**NUP98 Nucleoporin 98, Chlorocebus sabaeus**

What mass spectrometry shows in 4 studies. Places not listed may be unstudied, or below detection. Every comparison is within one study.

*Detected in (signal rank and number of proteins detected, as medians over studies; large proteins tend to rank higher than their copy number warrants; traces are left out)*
- Vero E6 cells (Chlorocebus sabaeus with Severe acute respiratory syndrome coronavirus 2): no. 830 of 4400 (3 studies, 740 to 1100)
- Vero E6 cells: no. 1200 of 5100 (2 studies, 760 to 1700)
- COS-7 cells: no. 2300 of 7900 (1 study)